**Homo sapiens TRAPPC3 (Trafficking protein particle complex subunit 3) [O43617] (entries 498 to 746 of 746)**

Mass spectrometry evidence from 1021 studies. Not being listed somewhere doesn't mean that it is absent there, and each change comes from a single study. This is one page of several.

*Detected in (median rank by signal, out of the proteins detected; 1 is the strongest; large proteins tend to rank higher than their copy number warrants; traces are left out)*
• monocytes — rank 1900 of 3000 (3 studies, 1400 to 2700)
• monocytes (Homo sapiens with Zika virus) — rank 1900 of 2800 (1 study)
• Hs 578T cells — rank 2600 of 5600 (2 studies, 2400 to 2800)
• kidney cortex — rank 2400 of 4600 (2 studies, 2100 to 2700)
• BT40 cells — rank 2400 of 4600 (1 study)
• MOLT-4 cells — rank 2600 of 5600 (2 studies, 2300 to 2900)
• intestinal epithelial cell monolayers — rank 2600 of 5500 (1 study)
• iPSC-derived podocytes — rank 2100 of 3400 (1 study)
• exocrine pancreas parenchyma — rank 2700 of 5900 (1 study)
• SK-N-BE(2) cells — rank 2900 of 6600 (2 studies, 2300 to 3500)
• iPSC-derived cardiac cells — rank 3000 of 6800 (1 study)
• liver metastasis — rank 3000 of 7000 (1 study)
• OVCAR-8 cells — rank 2800 of 6300 (2 studies, 2400 to 3300)
• peripheral blood leukocytes — rank 2300 of 4100 (1 study)
• KCNR cells — rank 3300 of 8700 (1 study)
• N/TERT-1 keratinocytes — rank 3000 of 6900 (1 study)
• differentiated neurons — rank 2000 of 3200 (1 study)
• SK-MEL-239 cells — rank 2500 of 4700 (1 study)
• MAST109 cells — rank 3400 of 8700 (1 study)
• TIG-3 cells — rank 3000 of 6700 (1 study)
• 451Lu cells — rank 2300 of 4000 (1 study)
• HL-60 cells — rank 2800 of 5800 (2 studies, 2300 to 3200)
• Huh7 cells (Homo sapiens with SARS coronavirus) — rank 2900 of 6500 (1 study)
• bone marrow plasma cells — rank 2800 of 5900 (1 study)
• kidney organoids — rank 2300 of 3800 (2 studies, 2000 to 2500)
• urothelial tumoroids — rank 2300 of 3800 (1 study)
• cervical squamous cell carcinoma cells — rank 2900 of 6300 (1 study)
• AMO-1 cells — rank 2600 of 5300 (1 study)
• AsPC-1 cells — rank 2700 of 5300 (2 studies, 2200 to 3100)
• PSN1 cells — rank 3400 of 8900 (1 study)
• colon mucosa — rank 2400 of 4200 (1 study)
• iPSC-derived astrocytes — rank 3000 of 6800 (4 studies, 1300 to 3600)
• hippocampus — rank 2400 of 4100 (2 studies, 2300 to 2400)
• OCI-Ly1 cells — rank 3300 of 7900 (1 study)
• iPSC-derived cardiomyocyte differentiation culture — rank 2400 of 4400 (1 study)
• PL-21 cells — rank 2800 of 5700 (1 study)
• midbrain organoids — rank 2900 of 6300 (1 study)
• naive T cells — rank 2700 of 5400 (1 study)
• LS1034 cells — rank 3300 of 7900 (1 study)
• T2 cells — rank 2600 of 4700 (1 study)
• SW620 cells — rank 3100 of 6800 (3 studies, 2300 to 3300)
• SW48 cells — rank 2200 of 3400 (1 study)
• DU145 cells — rank 3000 of 6200 (2 studies, 2800 to 3100)
• gastric cancer cell lines — rank 3300 of 7500 (1 study)
• RERF-LC-KJ cells — rank 2200 of 3300 (1 study)
• HFFF-TERT fibroblasts (Homo sapiens with human cytomegalovirus) — rank 3200 of 7300 (1 study)
• glioblastoma stem cells — rank 2200 of 3400 (1 study)
• embryoid bodies — rank 3200 of 7200 (1 study)
• urothelial cells (Homo sapiens with BK polyomavirus) — rank 3300 of 7500 (1 study)
• dental pulp stem cells — rank 2500 of 4400 (1 study)
• memory T cells — rank 2800 of 5500 (1 study)
• MDA-MB-231-LM2 cells — rank 2900 of 5600 (1 study)
• olfactory bulb — rank 2200 of 3300 (1 study)
• Caco-2 cells — rank 2800 of 5200 (5 studies, 2400 to 4300)
• Caco-2 cells (Homo sapiens with Severe acute respiratory syndrome coronavirus 2) — rank 2800 of 5200 (3 studies, 2700 to 3200)
• ABC-1 cells — rank 2200 of 3300 (1 study)
• 2102Ep cells — rank 2200 of 3200 (1 study)
• A549-ACE2 cells (Homo sapiens with Severe acute respiratory syndrome-related coronavirus) — rank 3000 of 5700 (1 study)
• CA1 region of hippocampus — rank 2900 of 5300 (1 study)
• mammary epithelial and breast cancer cell lines — rank 2600 of 4300 (1 study)
• urothelial cells — rank 3400 of 7500 (1 study)
• olfactory mucosa — rank 2300 of 3300 (1 study)
• Panc 10.05 cells — rank 2900 of 5500 (1 study)
• SW480 and SW620 cells — rank 2400 of 3700 (1 study)
• organotypic epidermis — rank 3200 of 6700 (1 study)
• colon — rank 2600 of 4400 (5 studies, 960 to 3000)
• MDA-MB-415 cells — rank 2500 of 4000 (1 study)
• neuroblastoma cells — rank 2500 of 3800 (1 study)
• ERα-CALUX cells — rank 2800 of 4700 (1 study)
• HFFF-TERT fibroblasts (Homo sapiens with Vaccinia virus) — rank 3400 of 6900 (2 studies, 2900 to 3900)
• endometrium — rank 2500 of 4000 (1 study)
• CD34+ bone marrow cells — rank 2600 of 4100 (1 study)
• A375R cells — rank 3000 of 5600 (1 study)
• CD34+ hematopoietic stem/progenitor cells — rank 3400 of 7000 (1 study)
• DKFZ-BT66 cells — rank 3100 of 5700 (1 study)
• A431/CCKBR cells — rank 2400 of 3500 (1 study)
• HepAD38 cells — rank 2700 of 4400 (1 study)
• high-grade glioma — rank 2800 of 4600 (1 study)
• soleus muscle — rank 2800 of 4700 (2 studies, 2100 to 3500)
• pluripotent stem cell-derived neurons — rank 2600 of 4100 (1 study)
• dermal lymphatic endothelial cells — rank 2800 of 4600 (1 study)
• bronchial epithelial cells — rank 2800 of 4600 (2 studies, 2100 to 3500)
• peripheral blood AML blasts — rank 3100 of 5500 (1 study)
• urothelial tumor cells — rank 2500 of 3700 (1 study)
• HFFF-TERT fibroblasts — rank 3500 of 6900 (2 studies, 2700 to 4200)
• kidney tubulointerstitium — rank 3400 of 6800 (1 study)
• THP-1 cells (Homo sapiens with Semliki Forest virus) — rank 2900 of 4900 (1 study)
• HFFF-TERT fibroblasts (Homo sapiens with Human betaherpesvirus 5) — rank 3700 of 7800 (1 study)
• KM12 cells — rank 3500 of 6700 (1 study)
• anterior lens capsule — rank 3100 of 5500 (1 study)
• astrocytes (Homo sapiens with Severe acute respiratory syndrome coronavirus 2) — rank 3200 of 5600 (1 study)
• MEL202 R625G-DEG cells — rank 3800 of 7900 (1 study)
• A1847 cells — rank 2800 of 4400 (1 study)
• KYSE-270 cells — rank 3900 of 8300 (1 study)
• colon cancer cells — rank 3300 of 6100 (1 study)
• hepatocytes — rank 3100 of 5100 (3 studies, 2400 to 3100)
• SNU-423 cells — rank 3500 of 6600 (1 study)
• LM3 cells — rank 3100 of 5300 (1 study)
• HFF-1 cells (Homo sapiens with Human betaherpesvirus 5) — rank 3100 of 5100 (1 study)
• PEO1 cells — rank 3400 of 6300 (1 study)
• GP2d cells — rank 3400 of 6200 (1 study)
• Hep3B2.1-7 cells — rank 3500 of 6600 (1 study)
• iPSC-derived astrocytes (Homo sapiens with JC polyomavirus) — rank 3800 of 7600 (1 study)
• PNT1A cells — rank 3200 of 5300 (1 study)
• SK-N-BE(2) cells (Homo sapiens with Human alphaherpesvirus 3) — rank 3300 of 5600 (1 study)
• urinary bladder — rank 3000 of 4600 (1 study)
• RS4;11 cells — rank 3400 of 5800 (1 study)
• renal proximal tubular epithelial cells — rank 3800 of 7500 (1 study)
• Huh7 cells (Homo sapiens with Severe acute respiratory syndrome coronavirus 2) — rank 3900 of 7600 (1 study)
• SU.86.86 cells — rank 4000 of 7900 (1 study)
• nasal epithelium ALI culture (Homo sapiens with Severe acute respiratory syndrome coronavirus 2) — rank 2900 of 4300 (1 study)
• nasal epithelium ALI culture — rank 3000 of 4300 (1 study)
• renal proximal tubular epithelial cells (Homo sapiens with BK polyomavirus) — rank 3900 of 7500 (1 study)
• osteoblasts — rank 3900 of 7100 (1 study)
• bronchial epithelial cells (Homo sapiens with Severe acute respiratory syndrome-related coronavirus) — rank 3400 of 5400 (1 study)
• DKFZ-BT40 cells — rank 3500 of 5600 (1 study)
• osteosarcoma cells — rank 3900 of 7100 (1 study)
• OV231 cells — rank 4000 of 7200 (1 study)
• left atrium — rank 3400 of 5300 (1 study)
• LM2 cells — rank 4000 of 7400 (1 study)
• bronchial epithelial cells (Homo sapiens with Severe acute respiratory syndrome coronavirus 2) — rank 3500 of 5400 (1 study)
• 1BR3-hTERT cells — rank 4100 of 7400 (1 study)
• astrocytes (Homo sapiens with Human immunodeficiency virus 1 with Severe acute respiratory syndrome coronavirus 2) — rank 3600 of 5600 (1 study)
• RC-K8 cells — rank 4300 of 7800 (1 study)
• cancer cell lines — rank 4000 of 6900 (2 studies, 3100 to 5000)
• KM12L4a cells — rank 3600 of 5600 (1 study)
• thoracic aorta — rank 4000 of 6800 (1 study)
• A549-hACE2 cells — rank 4100 of 6700 (1 study)
• right atrium — rank 3600 of 5200 (2 studies, 3600 to 3700)
• A549 cells (Homo sapiens with Human adenovirus C serotype 5) — rank 3700 of 5600 (1 study)
• A-498 cells — rank 4300 of 7400 (1 study)
• giant cell tumor of bone cells — rank 4300 of 7000 (1 study)
• pleura — rank 3800 of 5500 (1 study)
• A549-hACE2 cells (Homo sapiens with Severe acute respiratory syndrome coronavirus 2) — rank 4200 of 6700 (1 study)
• mesangial cells — rank 4400 of 6800 (1 study)
• fibroblasts (Homo sapiens with Human betaherpesvirus 5) — rank 4500 of 6900 (1 study)
• iPSC-derived endothelial cells — rank 4500 of 6700 (1 study)
• fibroblasts (Homo sapiens with human cytomegalovirus) — rank 4400 of 6600 (1 study)
• JJN-3 cells — rank 5100 of 8400 (1 study)
• HaCaT cells (Homo sapiens with Human alphaherpesvirus 1) — rank 4600 of 6600 (1 study)
• HFFF2 cells (Homo sapiens with Human betaherpesvirus 5) — rank 4700 of 6800 (1 study)
• THP-1 macrophages (Homo sapiens with Vaccinia virus) — rank 4900 of 7200 (1 study)
• D283 Med cells — rank 5800 of 9600 (1 study)
• NCI-H929 cells — rank 5400 of 8500 (1 study)

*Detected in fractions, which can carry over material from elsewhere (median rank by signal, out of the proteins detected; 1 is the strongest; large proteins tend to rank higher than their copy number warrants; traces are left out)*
• P493-6 cells, membranes — rank 210 of 2700 (1 study)
• IMR-90 cells, soluble fraction — rank 680 of 7100 (1 study)
• HL-60 cells, nucleus — rank 430 of 1900 (1 study)
• ARPE-19 cells, early endosomes — rank 680 of 2600 (1 study)
• MDA-MB-231 cells, cytosol — rank 940 of 4200 (1 study)
• BLaER1 cells, chromatin — rank 1000 of 4800 (1 study)
• HEK293F cells, cytoplasm — rank 1100 of 5700 (1 study)
• MDA-MB-231 cells, membranes — rank 1000 of 4300 (1 study)
• Jurkat cells, extracellular vesicles — rank 1100 of 4600 (1 study)
• engineered vascular tissue, soluble extract — rank 1500 of 8100 (1 study)
• BEAS-2B cells, cytoplasm — rank 1100 of 3800 (1 study)
• neuroblastoma xenograft, plasma membrane — rank 1300 of 4300 (1 study)
• A549 cells, early endosomes (Homo sapiens with Influenza A virus) — rank 1700 of 7400 (1 study)
• HEK293T cells, microsomes — rank 1600 of 5600 (1 study)
• metastatic melanoma tissue, extracellular vesicles — rank 1800 of 6000 (1 study)
• A549 cells, late endosomes (Homo sapiens with Influenza A virus) — rank 2100 of 7200 (1 study)

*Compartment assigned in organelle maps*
• cytoplasm (UniProt gives Golgi and endoplasmic reticulum) — MRC-5 cells, fibroblasts, liver
• cytosol (UniProt gives Golgi and endoplasmic reticulum) — U2OS cells, NCI-H2009 cells, NCI-H727 cells

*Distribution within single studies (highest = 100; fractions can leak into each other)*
• foreskin fibroblasts 100, induced pluripotent stem cells 62, embryoid bodies 52
• SET-2 cells 100, Mono-Mac-6 cells 47, SKM-1 cells 41, MM1 cells 39, down to RS4;11 cells 14
• COR-L24 cells 100, TT cells 83, KYSE-270 cells 32, SU.86.86 cells 30
• PANC-1 cells 100, HPAC cells 82, SW1990 cells 79, AsPC-1 cells 68, down to MIA PaCa-2 cells 50
• fractions of neural stem cells: cytosol 100, whole 84, nucleus 36
• fractions of HEK293T cells: whole 100, microsomes 67, REEP5-positive ER membrane vesicles 53
• fractions of HEK293T cells: whole 100, microsomes 66, SEC61b-positive ER membrane vesicles 29
• fractions of MDA-MB-231 cells: blebbisomes 100, motile vesicles 94, large extracellular vesicles 72, small extracellular vesicles 43

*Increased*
• osteogenic induction for 14 days vs growth medium (day 0), control shRNA cells — human ASC/TERT1 adipose-derived mesenchymal stem cells carrying a control shRNA vector — 1.5× (n=3)
• SARS-CoV-2 infection (24 h) vs mock — human Calu-3 cells — 1.5× (n=3)
• 5 µM FRB44 vs untreated — patient-derived GNS166 glioma stem cells cultured as adherent neural stem cell cultures — 1.6× (n=4)
• 5 µM FRB56 vs untreated — patient-derived GNS166 glioma stem cells cultured as adherent neural stem cell cultures — 1.8× (n=4)
• heat shock vs control — crude chromatin fraction of human HEK293 cells — 2.2× (n=3)
• heat shock followed by recovery vs control — crude chromatin fraction of human HEK293 cells — 2.1× (n=3)
• MG132 vs DMSO in cysteine-free medium — human HEK293T cells — 2.4× (n=4)
• MLN4924 vs DMSO in cysteine-free medium — human HEK293T cells — 1.8× (n=4)
• dengue virus 2 infection vs mock, in empty-vector control cells — human Huh7.5 hepatoma cells transduced with lentivirus — 1.7× (n=5)
• Inflachromene (5 days) vs untreated — proliferative early-passage human IMR90 lung fibroblasts — 1.8× (n=3)
• day 7 of neuronal induction vs undifferentiated iPSCs — human iPSC-derived cells carrying doxycycline-inducible NGN2, cultured feeder-free — 1.7× (n=3)
• iPSC 201B7 vs parental dermal fibroblasts — human induced pluripotent stem cells 201B7 vs human dermal fibroblasts HDF1388 in culture — 1.8× (n=3)
• day 3 vs day 0 of doxycycline-induced NGN3 differentiation — human NGN3-inducible iPSC-derived neurons (NGN3m line) differentiated in culture — 1.7× (n=3)
• TNF (24 h) vs untreated — cultured human lung microvascular endothelial cells — 2.3× (n=3)
• palbociclib (7 days) vs DMSO, serum-free medium for the last 24 h — human MDA-MB-231 breast cancer cells — 1.3× (n=3)
• palbociclib (7 days) vs DMSO — serum-free culture medium of human MDA-MB-231 breast cancer cells — 1.5× (n=3)
• MDA-MB-231 triple-negative breast cancer cells vs non-tumorigenic MCF-10A cells — human MDA-MB-231 breast cancer cells vs human MCF-10A breast epithelial cells — 1.7× (n=9)
• formalin-fixed paraffin-embedded vs fresh frozen preservation — WHO grade I meningioma tumour tissue from patients — 1.9× (n=8)
• day 8 vs day 0 of neuronal induction, 2D culture — human ReNcell neural stem cells differentiated into neurons — 1.3× (n=2)
• day 18 vs day 0 of neuronal induction, 2D culture — human ReNcell neural stem cells differentiated into neurons — 1.3× (n=2)
• FT671 vs DMSO, undifferentiated — human SH-SY5Y neuroblastoma cells — 1.6× (n=3)
• retinoic acid then retinoic acid plus TPA in 10% FBS for 6 days vs undifferentiated — human SH-SY5Y neuroblastoma cells — 1.5× (n=3)
• retinoic acid in 3% FBS for 6 days vs undifferentiated — human SH-SY5Y neuroblastoma cells — 1.5× (n=3)
• retinoic acid then retinoic acid plus TPA in 3% FBS for 6 days vs undifferentiated — human SH-SY5Y neuroblastoma cells — 1.6× (n=3)
• 2 days after wounding vs 1 day after wounding — full-thickness skin biopsies from leg wounds of healthy older adults — 1.6× (n=14)
• 7 days after wounding vs 1 day after wounding — full-thickness skin biopsies from leg wounds of healthy older adults — 1.6× (n=14)

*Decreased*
• CR-1-31-B (10 nM, 36 h) vs DMSO — human A375 melanoma cells — 1.7× (n=4)
• day 25 vs day 0 of differentiation — human cerebral organoids derived from stem cells — 1.4× (n=4)
• 60 days of differentiation vs undifferentiated stem cells — human neocortex-derived neuroepithelial stem cell cultures — 1.6× (n=3)
• 90 days of differentiation vs undifferentiated stem cells — human neocortex-derived neuroepithelial stem cell cultures — 1.6× (n=3)
• CB039 (24 h) vs DMSO — human HCT-116 colon cancer cells — 1.6× (n=4)
• narciclasine (24 h) vs DMSO — human HMC3 microglial cells — 1.5× (n=3)
• day 7 vs day 0 of differentiation — human imBMEP-A immortalized bone marrow erythroid progenitor cells — 2.2× (n=8)
• day 8 vs day 0 of neuronal differentiation — H9 human embryonic stem cells differentiating into induced neurons by NGN2 induction — 1.4× (n=2)
• day 10 vs day 0 of neuronal differentiation — H9 human embryonic stem cells differentiating into induced neurons by NGN2 induction — 1.4× (n=2)
• day 12 vs day 0 of neuronal differentiation — H9 human embryonic stem cells differentiating into induced neurons by NGN2 induction — 1.3× (n=2)
• day 5 vs day 3 of doxycycline-induced NGN3 differentiation — human NGN3-inducible iPSC-derived neurons (NGN3m line) differentiated in culture — 1.6× (n=3)
• day 7 of differentiation vs day 0 iPSCs — human Ff-I01 iPSCs differentiated into hepatocyte-like cells in 2D culture — 1.3× (n=3)
• day 11 of differentiation vs day 0 iPSCs — human Ff-I01 iPSCs differentiated into hepatocyte-like cells in 2D culture — 1.3× (n=3)
• day 13 of differentiation vs day 0 iPSCs — human Ff-I01 iPSCs differentiated into hepatocyte-like cells in 2D culture — 1.3× (n=3)
• day 17 of differentiation vs day 0 iPSCs — human Ff-I01 iPSCs differentiated into hepatocyte-like cells in 2D culture — 1.7× (n=2)
• differentiation day 4 (96 h) vs proliferating myoblasts (day -1) — immortalized human KM155C25 skeletal muscle satellite cells — 1.4× (n=3)
• JPH203 vs untreated — human MIA PaCa-2 pancreatic cancer cells — 1.3× (n=3)
• LPS (100 ng/ml, 4 h) vs unstimulated — CD14+ monocytes purified from human peripheral blood and cultured 4 h in RPMI with 5% FCS — 18× (n=5)
• day 10 vs day 1 of differentiation, with IGF1 — primary human myotubes differentiated in culture from skeletal muscle myoblasts in serum-free medium — 1.6× (n=4)
• reconditioning with whole blood vs decellularized — tissue-engineered human veins — 1.6× (n=15)

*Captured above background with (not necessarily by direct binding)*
• 3xFLAG-AMBRA1 pull-down vs 3xFLAG alone, both with pevonedistat — anti-FLAG pull-downs from human CHLA-06 atypical teratoid rhabdoid tumor cells — 2.7× (n=5)
• anti-PP1 pull-down vs control IgG, mock-infected, 4 h — co-immunoprecipitates from human foreskin fibroblasts (HFF) — quantified only in PP1 mock 4 h (n=3)
• anti-PP1 pull-down vs control IgG, mock-infected, 96 h — co-immunoprecipitates from human foreskin fibroblasts (HFF) — quantified only in PP1 mock 96 h (n=3)
• BirA*Flag-tLT330 pull-down vs BirA*Flag alone — streptavidin pull-downs from human HEK293 cells — 6× (n=3)
• GFP-NRBP1 pull-down vs wild-type cells (no GFP), untreated — anti-GFP pull-downs from human HEK293 cells — 2× (n=5, technical repeats)
• hydroxylamine-treated (S-palmitoylated protein enrichment) vs no hydroxylamine control — acyl-biotin exchange streptavidin pull-downs from human HEK293 cells — quantified only in hydroxylamine (n=4)
• anti-CCT3 IP vs mock IgG IP, nuclear fraction — pull-downs from the nuclear fraction of DSP-crosslinked human HEK293-F cells — quantified only in nucleus CCT3 (n=4)
• Flag-CDR1 pull-down vs parental cell pull-down — anti-FLAG pull-downs from human HEK293T cells expressing Flag-CDR1 vs anti-FLAG pull-downs from parental human HEK293T cells — 22× (n=3)
• with hydroxylamine vs without hydroxylamine — acyl-biotin exchange pull-downs from human HEK293T cells — quantified only in with hydroxylamine (n=2)
• alk-16 labelling vs DMSO, both hydroxylamine eluted — click chemistry streptavidin pull-downs (hydroxylamine eluted) from human HEK293T cells — quantified only in alk-16 (n=3)
• lysosomal APEX2 (LAMP1) vs cytosolic APEX2 (NES) — streptavidin pull-downs of APEX2-biotinylated proteins from human HEK293T cells — 3× (n=3)
• GPER1-APEX2 proximity labelling vs APEX2-NES control — streptavidin pull-downs of biotinylated proteins from human HEK293T cells transiently expressing APEX2 fusion proteins — 4× (n=3)
• GPER1-APEX2 with estradiol vs APEX2-NES control — streptavidin pull-downs of biotinylated proteins from human HEK293T cells transiently expressing APEX2 fusion proteins — 3× (n=3)
• hydroxylamine-treated vs no-hydroxylamine control, oleic acid-treated cells — acyl-biotin exchange pull-downs from human umbilical vein endothelial cells (HUVEC) — quantified only in OA +HA (n=2)
• Flag-UBL3 pull-down vs Flag empty vector — anti-FLAG pull-downs from human MDA-MB-231 cells — quantified only in Flag-UBL3 (n=3)

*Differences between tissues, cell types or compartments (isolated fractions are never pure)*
• nucleus vs cytosol, resting cells — Homo sapiens CD4+ T cells — 3.8× lower (n=3)
• membrane/organelle fraction vs cytosol, resting cells — Homo sapiens CD4+ T cells — 2.6× lower (n=3)
• fibroblastic foci vs IPF alveoli — laser-capture microdissected formalin-fixed lung tissue from humans — 1.6× lower (n=12)
• fibroblasts vs iPSCs — Homo sapiens — 1.6× higher (n=3)
• foreskin fibroblasts vs H9 embryonic stem cells — Homo sapiens — 1.4× higher (n=3)
• foreskin fibroblasts vs HS980 embryonic stem cells — Homo sapiens — 1.3× higher (n=3)
• nuclear vs cytoplasmic fraction, mock-infected — Homo sapiens foreskin fibroblasts — 4.7× lower (n=3)
• nuclear fraction vs cytoplasmic fraction — Homo sapiens HEK293F cells — 4.6× lower (n=4)
• microsomes vs cell lysate — human HEK293T cells expressing cleavable epitope-tagged REEP5 — 1.6× lower (n=3)
• microsomes vs cell lysate — human HEK293T cells expressing cleavable epitope-tagged SEC61b — 1.5× lower (n=3)
• MoVes vs small EVs — extracellular vesicles from human MDA-MB-231 breast cancer cells — 2.2× higher (n=3)
• nucleus vs whole cell input — human neural stem cells — 2.2× lower (n=4)
• nucleus vs cytosol — human neural stem cells — 2.8× lower (n=4)
• islets vs exocrine tissue, non-pregnant — Homo sapiens — 1.5× higher (n=6)
• PC3 vs 22RV1 cells, both vehicle controls in full medium — Homo sapiens — 1.8× lower (n=2)
• RKO cells vs iPSCs — Homo sapiens — 1.7× higher (n=3)
• extruded nanovesicles vs whole cell lysate — Homo sapiens trophectoderm stem cells — 2.5× lower (n=5)

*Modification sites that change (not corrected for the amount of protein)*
• K46 ubiquitination (GlyGly-Lys) (O43617): SARS-CoV-2 infection (24 h) vs mock — human A549-ACE2 cells — quantified only in SARS-CoV-2 24 h (n=4)